Bordetella pertussis rplV (Large ribosomal subunit protein uL22) [Q7VTC8]

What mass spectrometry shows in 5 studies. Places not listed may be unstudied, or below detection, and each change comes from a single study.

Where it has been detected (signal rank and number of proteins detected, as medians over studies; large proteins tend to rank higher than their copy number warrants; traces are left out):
• cultured cells | no. 320 of 1500 (4 studies, 160 to 820)

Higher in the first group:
• hfq deletion vs wild type, both in iron-depleted medium — Bordetella pertussis Tohama I cultured in Steiner-Scholte medium — 1.7x (n=4)

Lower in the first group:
• 18 h 45 min vs 12 h of batch culture — Bordetella pertussis Tohama I cells from batch bioreactor cultures in chemically defined Stainer-Scholte-derived medium — 1.6x (n=3)